== HSPE1 (10 kDa heat shock protein, mitochondrial) in Felis catus ==

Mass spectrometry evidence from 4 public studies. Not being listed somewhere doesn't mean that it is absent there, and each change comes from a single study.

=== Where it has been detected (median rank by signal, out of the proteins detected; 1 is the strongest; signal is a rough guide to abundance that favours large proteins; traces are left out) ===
- oocytes: no. 10 of 3200 (1 study)
- heart: no. 100 of 530 (1 study)
- skeletal muscle: no. 480 of 2100 (1 study)
- adipose tissue: no. 200 of 350 (1 study)
- connective tissue: no. 740 of 1800 (1 study)
- blood serum: no. 830 of 1600 (1 study)